# ABC-transport protein, ATP-binding component (BP1707) in Bordetella pertussis [Q7VXP0]

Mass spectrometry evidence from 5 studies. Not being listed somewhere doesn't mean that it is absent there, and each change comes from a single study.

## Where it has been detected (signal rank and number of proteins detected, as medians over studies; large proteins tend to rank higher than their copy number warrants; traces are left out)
cultured cells: #750 of 1500 (3 studies, 710 to 1000)

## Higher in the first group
hfq deletion vs wild type, both in iron-replete medium, in Bordetella pertussis Tohama I cultured in Steiner-Scholte medium: quantified only in hfq mutant iron-replete (n=4)
hfq deletion vs wild type, both in iron-depleted medium, in Bordetella pertussis Tohama I cultured in Steiner-Scholte medium: quantified only in hfq mutant iron-depleted (n=4)
JN1 rplN 5'-UTR mutant vs wild type, in Bordetella pertussis Tohama I bacterial cells grown in Stainer-Scholte medium: 1.6-fold (n=3)
18 h 45 min vs 12 h of batch culture, in Bordetella pertussis Tohama I cells from batch bioreactor cultures in chemically defined Stainer-Scholte-derived medium: 2-fold (n=3)